# Bos taurus LSG1, Large subunit GTPase 1 homolog

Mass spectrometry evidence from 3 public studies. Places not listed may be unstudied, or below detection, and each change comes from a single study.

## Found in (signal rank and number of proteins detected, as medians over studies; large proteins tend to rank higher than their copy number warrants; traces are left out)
• MDBK cells: no. 1900 of 3100 (1 study)
• MDBK cells (Bos taurus with Caprine alphaherpesvirus 1): no. 2000 of 3100 (1 study)
• myoblasts: no. 2700 of 4800 (1 study)
• granulosa cells: no. 2700 of 4100 (1 study)